TG 16:1_36:5

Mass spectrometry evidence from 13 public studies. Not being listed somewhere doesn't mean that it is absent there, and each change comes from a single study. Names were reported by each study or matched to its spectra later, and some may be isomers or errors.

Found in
  blood plasma (Homo sapiens) [4 studies]
  liver (Mus musculus) [2 studies]
  blood serum (Homo sapiens) [1 study]
  umbilical cord blood plasma (Homo sapiens) [1 study]
  A549 cells (Homo sapiens) [1 study]
  liver tumor (Mus musculus) [1 study]
  blood plasma (Mus musculus) [1 study]
  liver (Rattus norvegicus) [1 study]

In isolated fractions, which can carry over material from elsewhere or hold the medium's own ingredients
  SH-SY5Y cells, endolysosomes (Homo sapiens) [1 study]

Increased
  plasma of mice bearing A375 human melanoma xenografts; long-chain triglyceride ketogenic diet vs control diet: 1.7× (n=11)
  plasma of mice bearing WM3000 human melanoma xenografts; long-chain triglyceride ketogenic diet vs control diet: 2.9× (n=12)
  plasma of mice bearing WM3000 human melanoma xenografts; LCT-MCT ketogenic diet vs control diet: 2.9× (n=12)
  plasma of mice bearing WM47 human melanoma xenografts; long-chain triglyceride ketogenic diet vs control diet: 1.9× (n=7)
  bone marrow-derived macrophages from male C57BL/6J mice; TLR4 ligand (48 h) vs no ligand, both preloaded with acetylated LDL: quantified only in TLR4 + AcLDL (n=4)

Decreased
  liver of adult male mice; chronic 10% CCl4 vs olive oil control: 1.7× (n=6)